Replicative senescence versus proliferation in human IMR90 lung fibroblasts: total proteome (rows 1–207 of 831)

Normal human fibroblasts such as IMR90 can divide only a limited number of times before their telomeres shorten and they enter replicative senescence, a permanent growth arrest. Here, late-passage IMR90 cultures that had passed more than 60 population doublings are compared with early-passage cultures at fewer than 32 doublings. Both were taken from the same long-term growth cultures and prepared as total SDS lysates.

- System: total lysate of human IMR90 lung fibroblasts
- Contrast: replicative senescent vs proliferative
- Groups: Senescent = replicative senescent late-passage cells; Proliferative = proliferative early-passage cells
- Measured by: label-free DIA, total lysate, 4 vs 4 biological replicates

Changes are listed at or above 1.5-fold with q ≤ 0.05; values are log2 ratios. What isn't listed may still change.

Of 7361 proteins compared, 324 were higher and 507 lower in “Senescent” than in “Proliferative”.

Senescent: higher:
- Cytoplasmic polyadenylation element-binding protein 4 (CPEB4) [Q17RY0]  +2.9, 3/3 agree
- Prostaglandin G/H synthase 1 (PTGS1) [P23219]  +2.6, 4/4 agree
- Secreted frizzled-related protein 1 (SFRP1) [Q8N474]  +2.2, 4/4 agree
- Nicotinate-nucleotide pyrophosphorylase [carboxylating] (QPRT) [Q15274]  +2.2, 4/4 agree
- Collagen alpha-1(XI) chain (COL11A1) [P12107]  +2.0, 4/4 agree
- Laminin subunit alpha-4 (LAMA4) [Q16363]  +2.0, 4/4 agree
- Calretinin (CALB2) [P22676]  +1.9, 4/4 agree
- Inositol 1,4,5-trisphosphate-gated calcium channel ITPR3 (ITPR3) [Q14573]  +1.9, 4/4 agree
- Transmembrane glycoprotein NMB (GPNMB) [Q14956]  +1.8, 4/4 agree
- MTRF1L release factor glutamine methyltransferase (HEMK1) [Q9Y5R4]  +1.8, 4/4 agree
- Tumor necrosis factor alpha-induced protein 2 (TNFAIP2) [Q03169]  +1.7, 4/4 agree
- Magnesium transporter NIPA1 (NIPA1) [Q7RTP0]  +1.6, 4/4 agree
- Kynureninase (KYNU) [Q16719]  +1.6, 4/4 agree
- Collagen alpha-1(XV) chain (COL15A1) [P39059]  +1.5, 4/4 agree
- Caspase recruitment domain-containing protein 16 (CARD16) [Q5EG05]  +1.4, 4/4 agree
- Elongation factor 1-alpha 2 (EEF1A2) [Q05639]  +1.4, 4/4 agree
- Cytosolic 10-formyltetrahydrofolate dehydrogenase (ALDH1L1) [O75891]  +1.4, 4/4 agree
- Phosphatidate phosphatase LPIN3 (LPIN3) [Q9BQK8]  +1.4, 4/4 agree
- BAR/IMD domain-containing adapter protein 2-like 1 (BAIAP2L1) [Q9UHR4]  +1.4, 4/4 agree
- Dipeptidyl peptidase 4 (DPP4) [P27487]  +1.3, 4/4 agree
- Neprilysin (MME) [P08473]  +1.3, 4/4 agree
- Alpha-1-syntrophin (SNTA1) [Q13424]  +1.3, 3/3 agree
- [Pyruvate dehydrogenase (acetyl-transferring)] kinase isozyme 1, mitochondrial (PDK1) [Q15118]  +1.3, 4/4 agree
- Type II inositol 1,4,5-trisphosphate 5-phosphatase (INPP5B) [P32019]  +1.3, 2/2 agree
- Alpha-L-iduronidase (IDUA) [P35475]  +1.3, 4/4 agree
- Thiol S-methyltransferase TMT1A (TMT1A) [Q9H8H3]  +1.2, 4/4 agree
- Sushi repeat-containing protein SRPX (SRPX) [P78539]  +1.2, 4/4 agree
- Dihydropyrimidine dehydrogenase [NADP(+)] (DPYD) [Q12882]  +1.2, 4/4 agree
- Copine-7 (CPNE7) [Q9UBL6]  +1.2, 4/4 agree
- Pappalysin-1 (PAPPA) [Q13219]  +1.2, 4/4 agree
- Leucine-rich repeat-containing protein 17 (LRRC17) [Q8N6Y2]  +1.2, 4/4 agree
- Glycogenin-2 (GYG2) [O15488]  +1.2, 4/4 agree
- Collagen alpha-1(VII) chain (COL7A1) [Q02388]  +1.2, 4/4 agree
- Sulfide:quinone oxidoreductase, mitochondrial (SQOR) [Q9Y6N5]  +1.2, 4/4 agree
- P-type phospholipid transporter (ABCA1) [A0A7I2V5U0]  +1.2, 4/4 agree
- Insulin-like growth factor-binding protein 5 (IGFBP5) [P24593]  +1.2, 4/4 agree
- Beta/gamma crystallin domain-containing protein 1 (CRYBG1) [Q9Y4K1]  +1.2, 4/4 agree
- Uncharacterized protein FAM241A (FAM241A) [Q8N8J7]  +1.1, 2/2 agree
- Latent-transforming growth factor beta-binding protein 1 (LTBP1) [Q14766]  +1.1, 4/4 agree
- Claudin-1 (CLDN1) [O95832]  +1.1, 4/4 agree
- Oxidation resistance protein 1 (OXR1) [Q8N573]  +1.1, 4/4 agree
- Aldehyde dehydrogenase family 3 member B1 (ALDH3B1) [P43353]  +1.1, 4/4 agree
- Sialate O-acetylesterase (SIAE) [Q9HAT2]  +1.1, 4/4 agree
- Mitochondrial amidoxime reducing component 2 (MTARC2) [Q969Z3]  +1.1, 4/4 agree
- Glia-derived nexin (SERPINE2) [P07093]  +1.1, 4/4 agree
- Lysosomal alpha-glucosidase (GAA) [P10253]  +1.1, 4/4 agree
- Neuronal pentraxin-1 (NPTX1) [Q15818]  +1.1, 4/4 agree
- Serine/threonine-protein kinase STK11 (STK11) [Q15831]  +1.1, 4/4 agree
- Collagen alpha-1(XVIII) chain (COL18A1) [P39060]  +1.1, 4/4 agree
- Fibulin-2 (FBLN2) [P98095]  +1.1, 3/3 agree
- High mobility group AT-hook 2 (HMGA2) [F5H2A4]  +1.1, 4/4 agree
- Oxytocin receptor (OXTR) [P30559]  +1.0, 4/4 agree
- CD82 antigen (CD82) [P27701]  +1.0, 4/4 agree
- Transient receptor potential cation channel subfamily V member 4 (TRPV4) [Q9HBA0]  +1.0, 4/4 agree
- Lysosomal cholesterol signaling protein (GPR155) [Q7Z3F1]  +1.0, 4/4 agree
- Polypeptide N-acetylgalactosaminyltransferase 5 (GALNT5) [Q7Z7M9]  +1.0, 4/4 agree
- Nestin (NES) [P48681]  +1.0, 4/4 agree
- Coagulation factor X (F10) [P00742]  +1.0, 4/4 agree
- Tissue factor (F3) [P13726]  +1.0, 4/4 agree
- Cocaine esterase (CES2) [O00748]  +1.0, 4/4 agree
- N-sulphoglucosamine sulphohydrolase (SGSH) [P51688]  +1.0, 4/4 agree
- MAM domain-containing protein 2 (MAMDC2) [Q7Z304]  +1.0, 4/4 agree
- F-box/LRR-repeat protein 8 (FBXL8) [Q96CD0]  +1.0, 4/4 agree
- Novel acetylcholine receptor chaperone (TMEM35A) [Q53FP2]  +1.0, 4/4 agree
- Protein S100-A6 (S100A6) [P06703]  +1.0, 4/4 agree
- Delta-sarcoglycan (SGCD) [Q92629]  +1.0, 4/4 agree
- Sickle tail protein homolog (KIAA1217) [Q5T5P2]  +1.0, 4/4 agree
- Endoplasmic reticulum aminopeptidase 2 (ERAP2) [Q6P179]  +1.0, 4/4 agree
- 1-phosphatidylinositol 4,5-bisphosphate phosphodiesterase beta-4 (PLCB4) [Q15147]  +1.0, 4/4 agree
- Sialin (SLC17A5) [Q9NRA2]  +1.0, 4/4 agree
- Cell cycle exit and neuronal differentiation protein 1 (CEND1) [Q8N111]  +0.9, 4/4 agree
- Methylmalonic aciduria type A protein, mitochondrial (MMAA) [Q8IVH4]  +0.9, 4/4 agree
- Retinol dehydrogenase 10 (RDH10) [Q8IZV5]  +0.9, 4/4 agree
- Serine/threonine-protein phosphatase CPPED1 (CPPED1) [Q9BRF8]  +0.9, 4/4 agree

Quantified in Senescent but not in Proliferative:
- Protein Wnt-16 (WNT16) [Q9UBV4]  4/4 replicates
- Lysosomal membrane ascorbate-dependent ferrireductase CYB561A3 (CYB561A3) [Q8NBI2]  4/4 replicates
- Rho guanine nucleotide exchange factor 6 (ARHGEF6) [Q15052]  4/4 replicates
- Matrix-remodeling-associated protein 5 (MXRA5) [Q9NR99]  4/4 replicates
- Macrophage colony-stimulating factor 1 (CSF1) [P09603]  4/4 replicates
- Thioredoxin-interacting protein (TXNIP) [Q9H3M7]  4/4 replicates
- Ras-related protein Rab-27B (RAB27B) [O00194]  4/4 replicates
- Ras-related protein Rab-36 (RAB36) [O95755]  4/4 replicates
- 4-aminobutyrate aminotransferase, mitochondrial (ABAT) [P80404]  4/4 replicates
- Glycerol-3-phosphate acyltransferase 3 (GPAT3) [Q53EU6]  4/4 replicates
- Perilipin-4 (PLIN4) [Q96Q06]  4/4 replicates
- Choline/ethanolamine transporter FLVCR2 (FLVCR2) [Q9UPI3]  4/4 replicates
- Mitogen-activated protein kinase 11 (MAPK11) [Q15759]  4/4 replicates
- Protein phosphatase 1 regulatory subunit 12B (PPP1R12B) [O60237]  4/4 replicates
- IQ motif and SEC7 domain-containing protein 2 (IQSEC2) [Q5JU85]  4/4 replicates

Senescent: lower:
- Keratin, type II cytoskeletal 8 (KRT8) [P05787]  -2.8, 2/2 agree
- Peroxiredoxin-like 2A (PRXL2A) [Q9BRX8]  -2.7, 3/3 agree
- Desmin (DES) [P17661]  -2.6, 4/4 agree
- Dual specificity calcium/calmodulin-dependent 3',5'-cyclic nucleotide phosphodiesterase 1C (PDE1C) [Q14123]  -2.5, 4/4 agree
- Glucocorticoid modulatory element-binding protein 2 (GMEB2) [Q9UKD1]  -2.4, 3/3 agree
- Protocadherin gamma-B5 (PCDHGB5) [Q9Y5G0]  -2.4, 2/2 agree
- Cyclin-A2 (CCNA2) [P20248]  -2.3, 3/3 agree
- Histone-lysine N-methyltransferase EZH2 (EZH2) [Q15910]  -2.3, 2/2 agree
- Keratin, type I cytoskeletal 18 (KRT18) [P05783]  -2.2, 4/4 agree
- HAUS augmin-like complex subunit 1 (HAUS1) [Q96CS2]  -2.1, 4/4 agree
- Endonuclease domain-containing 1 protein (ENDOD1) [O94919]  -2.0, 4/4 agree
- WD repeat-containing protein 64 (WDR64) [B1ANS9]  -1.9, 2/2 agree
- Alpha-crystallin B chain (CRYAB) [P02511]  -1.8, 4/4 agree
- Interferon regulatory factor 6 (IRF6) [O14896]  -1.8, 2/2 agree
- Sodium-coupled neutral amino acid transporter 5 (SLC38A5) [Q8WUX1]  -1.8, 3/3 agree
- Schlafen family member 11 (SLFN11) [Q7Z7L1]  -1.8, 4/4 agree
- Thymidylate synthase (TYMS) [P04818]  -1.8, 4/4 agree
- E3 ubiquitin-protein ligase UHRF1 (UHRF1) [Q96T88]  -1.7, 4/4 agree
- Thymidine kinase, cytosolic (TK1) [P04183]  -1.7, 4/4 agree
- POZ-, AT hook-, and zinc finger-containing protein 1 (PATZ1) [Q9HBE1]  -1.7, 4/4 agree
- Nucleolar and spindle-associated protein 1 (NUSAP1) [Q9BXS6]  -1.7, 3/3 agree
- Kinesin-like protein KIF22 (KIF22) [Q14807]  -1.7, 4/4 agree
- Zinc finger homeobox protein 4 (ZFHX4) [Q86UP3]  -1.7, 4/4 agree
- Citron Rho-interacting kinase (CIT) [O14578]  -1.6, 4/4 agree
- Condensin-2 complex subunit D3 (NCAPD3) [P42695]  -1.6, 4/4 agree
- TAK1-binding protein 3, isoform CRA_c (TAB3) [F6SS63]  -1.6, 3/3 agree
- Interstitial collagenase (MMP1) [P03956]  -1.6, 4/4 agree
- ATPase family AAA domain-containing protein 2 (ATAD2) [Q6PL18]  -1.6, 4/4 agree
- DNA primase small subunit (PRIM1) [P49642]  -1.6, 4/4 agree
- Ubiquitin-conjugating enzyme E2 T (UBE2T) [Q9NPD8]  -1.6, 4/4 agree
- Spindle and kinetochore-associated protein 3 (SKA3) [Q8IX90]  -1.6, 4/4 agree
- CD320 antigen (CD320) [Q9NPF0]  -1.6, 4/4 agree
- JmjC domain-containing protein 8 (JMJD8) [Q96S16]  -1.6, 2/2 agree
- Condensin-2 complex subunit G2 (NCAPG2) [Q86XI2]  -1.5, 4/4 agree
- tRNA-splicing endonuclease subunit Sen2 (TSEN2) [Q8NCE0]  -1.5, 2/2 agree
- Fanconi anemia group D2 protein (FANCD2) [Q9BXW9]  -1.5, 4/4 agree
- Voltage-gated hydrogen channel 1 (HVCN1) [Q96D96]  -1.5, 4/4 agree
- Adhesion G-protein coupled receptor G6 (ADGRG6) [Q86SQ4]  -1.5, 3/3 agree
- Deoxyuridine 5'-triphosphate nucleotidohydrolase, mitochondrial (DUT) [P33316]  -1.5, 4/4 agree
- Tumor protein p53-inducible protein 11 (TP53I11) [O14683]  -1.5, 4/4 agree
- Borealin (CDCA8) [Q53HL2]  -1.5, 3/3 agree
- DNA replication complex GINS protein PSF3 (GINS3) [Q9BRX5]  -1.5, 4/4 agree
- Collagen triple helix repeat-containing protein 1 (CTHRC1) [Q96CG8]  -1.5, 4/4 agree
- Kinesin-like protein KIF11 (KIF11) [P52732]  -1.5, 4/4 agree
- Dihydropyrimidinase-related protein 1 (CRMP1) [Q14194]  -1.5, 4/4 agree
- Kinesin-like protein KIFC1 (KIFC1) [Q9BW19]  -1.5, 4/4 agree
- Thrombospondin-2 (THBS2) [P35442]  -1.4, 2/2 agree
- Centromere protein I (CENPI) [Q92674]  -1.4, 3/3 agree
- Lymphoid-specific helicase (HELLS) [Q9NRZ9]  -1.4, 4/4 agree
- DNA replication licensing factor MCM2 (MCM2) [P49736]  -1.4, 4/4 agree
- Kinetochore protein Spc24 (SPC24) [Q8NBT2]  -1.4, 4/4 agree
- Ribonucleoside-diphosphate reductase subunit M2 (RRM2) [P31350]  -1.4, 4/4 agree
- Protein FAM83D (FAM83D) [Q9H4H8]  -1.4, 4/4 agree
- Retinoic acid receptor RXR-alpha (RXRA) [P19793]  -1.4, 4/4 agree
- Targeting protein for Xklp2 (TPX2) [Q9ULW0]  -1.4, 4/4 agree
- Chromosome-associated kinesin KIF4A (KIF4A) [O95239]  -1.4, 4/4 agree
- Condensin-2 complex subunit H2 (NCAPH2) [Q6IBW4]  -1.4, 4/4 agree
- DNA replication licensing factor MCM6 (MCM6) [Q14566]  -1.4, 4/4 agree
- Serine/threonine-protein kinase greatwall (MASTL) [Q96GX5]  -1.4, 4/4 agree
- Kinesin-like protein KIF20A (KIF20A) [O95235]  -1.4, 4/4 agree
- Chromatin assembly factor 1 subunit B (CHAF1B) [Q13112]  -1.4, 4/4 agree
- DNA replication licensing factor MCM7 (MCM7) [P33993]  -1.3, 4/4 agree
- Prothymosin alpha (PTMA) [P06454]  -1.3, 4/4 agree
- Rac GTPase-activating protein 1 (RACGAP1) [Q9H0H5]  -1.3, 4/4 agree
- DNA primase large subunit (PRIM2) [P49643]  -1.3, 4/4 agree
- Histone-lysine N-methyltransferase NSD2 (NSD2) [O96028]  -1.3, 4/4 agree
- Dihydrofolate reductase (DHFR) [P00374]  -1.3, 4/4 agree
- Cyclin-dependent kinase 1 (CDK1) [P06493]  -1.3, 4/4 agree
- Serine/threonine-protein kinase PLK1 (PLK1) [P53350]  -1.3, 4/4 agree
- DNA replication complex GINS protein PSF2 (GINS2) [Q9Y248]  -1.3, 4/4 agree
- DNA replication licensing factor MCM5 (MCM5) [P33992]  -1.3, 4/4 agree
- Chromatin assembly factor 1 subunit A (CHAF1A) [Q13111]  -1.3, 4/4 agree
- Cell division cycle protein 20 homolog (CDC20) [Q12834]  -1.3, 4/4 agree
- Aurora kinase B (AURKB) [Q96GD4]  -1.3, 4/4 agree
- G2/mitotic-specific cyclin-B2 (CCNB2) [O95067]  -1.3, 2/2 agree

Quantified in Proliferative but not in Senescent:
- Tyrosine-protein kinase Lyn (LYN) [P07948]  4/4 replicates
- Inhibitor of growth protein 5 (ING5) [Q8WYH8]  4/4 replicates
- Histone chaperone ASF1B (ASF1B) [Q9NVP2]  4/4 replicates
- PI-PLC X domain-containing protein 1 (PLCXD1) [Q9NUJ7]  4/4 replicates
- FIGNL1-interacting regulator of recombination and mitosis (FIRRM) [Q9NSG2]  4/4 replicates
- F-box/LRR-repeat protein 19 (FBXL19) [Q6PCT2]  4/4 replicates
- Centromere protein K (CENPK) [Q9BS16]  4/4 replicates
- Protein MIS12 homolog (MIS12) [Q9H081]  4/4 replicates
- Necdin (NDN) [Q99608]  4/4 replicates
- Structure-specific endonuclease subunit MUS81 (MUS81) [Q96NY9]  4/4 replicates
- Integrin alpha-11 (ITGA11) [Q9UKX5]  4/4 replicates
- Wee1-like protein kinase (WEE1) [P30291]  4/4 replicates
- Queuosine 5'-phosphate N-glycosylase/hydrolase (QNG1) [Q5T6V5]  4/4 replicates
- Cell division cycle-associated protein 2 (CDCA2) [Q69YH5]  4/4 replicates
- Histone deacetylase 4 (HDAC4) [P56524]  4/4 replicates
- Sesquipedalian-2 (PHETA2) [Q6ICB4]  4/4 replicates
- Ubiquitin carboxyl-terminal hydrolase 1 (USP1) [O94782]  4/4 replicates
- Zinc finger protein 503 (ZNF503) [Q96F45]  4/4 replicates
- Cell division control protein 45 homolog (CDC45) [O75419]  4/4 replicates
- Phytanoyl-CoA dioxygenase domain-containing protein 1 (PHYHD1) [Q5SRE7]  4/4 replicates
- SKA complex subunit 1 (SKA1) [Q96BD8]  4/4 replicates
- Protein timeless homolog (TIMELESS) [Q9UNS1]  4/4 replicates
- Tyrosine-protein kinase transmembrane receptor ROR2 (ROR2) [Q01974]  4/4 replicates
- Amphoterin-induced protein 2 (AMIGO2) [Q86SJ2]  4/4 replicates
- Protein Mis18-beta (OIP5) [O43482]  4/4 replicates
- PHD finger protein 19 (PHF19) [Q5T6S3]  4/4 replicates
- Low-density lipoprotein receptor class A domain-containing protein 3 (LDLRAD3) [Q86YD5]  4/4 replicates
- Kinesin-like protein KIF18B (KIF18B) [Q86Y91]  4/4 replicates
- TATA box-binding protein-associated factor RNA polymerase I subunit A (TAF1A) [Q15573]  4/4 replicates
- Kinesin-like protein KIF20B (KIF20B) [Q96Q89]  4/4 replicates
- E3 ubiquitin-protein ligase RAD18 (RAD18) [Q9NS91]  4/4 replicates
- Tubulin polyglutamylase complex subunit 1 (TPGS1) [Q6ZTW0]  4/4 replicates
- Serine protease FAM111B (FAM111B) [Q6SJ93]  4/4 replicates
- Protein MCM10 homolog (MCM10) [Q7L590]  4/4 replicates
- Fanconi anemia group B protein (FANCB) [Q8NB91]  4/4 replicates
- DNA topoisomerase 2-binding protein 1 (TOPBP1) [Q92547]  4/4 replicates
- Zinc finger protein 189 (ZNF189) [O75820]  4/4 replicates
- Hephaestin (HEPH) [Q9BQS7]  4/4 replicates
- Centromere protein U (CENPU) [Q71F23]  4/4 replicates
- Myelin regulatory factor (MYRF) [Q9Y2G1]  4/4 replicates
- Cancer/testis antigen 2 (CTAG2) [O75638]  4/4 replicates
- RAD51-associated protein 1 (RAD51AP1) [Q96B01]  4/4 replicates
- Diacylglycerol kinase iota (DGKI) [O75912]  4/4 replicates

Proteins needed for DNA replication and mitosis fall in senescent cells, including cyclin A2, thymidylate synthase, thymidine kinase 1, UHRF1, EZH2, NUSAP1 and DNA polymerase epsilon subunit 2, and histones decline overall. Lysosomal proteins (GPNMB, HEXA, IDUA), extracellular matrix components (COL11A1, COL15A1, LAMA4) and the Wnt modulator SFRP1 rise. Late-passage cultures hold a rising but incomplete fraction of senescent cells, so the changes mix true senescent cells with cells that are still cycling. The four replicates per condition are parallel cultures of a single cell line, not independent donors.